**Milk fat globule EGF and factor V/VIII domain-containing b (mfge8b), Danio rerio**

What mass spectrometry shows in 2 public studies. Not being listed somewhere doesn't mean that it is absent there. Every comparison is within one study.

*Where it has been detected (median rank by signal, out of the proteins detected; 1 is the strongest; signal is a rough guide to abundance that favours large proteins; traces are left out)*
PAC2 cells; rank 2200 of 6400 (1 study)
sperm; rank 3300 of 4700 (1 study)

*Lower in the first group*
day 14 (stationary phase) vs day 8 (exponential phase) [zebrafish PAC2 embryonic cell line cultured cells]: 1.8× (n=4)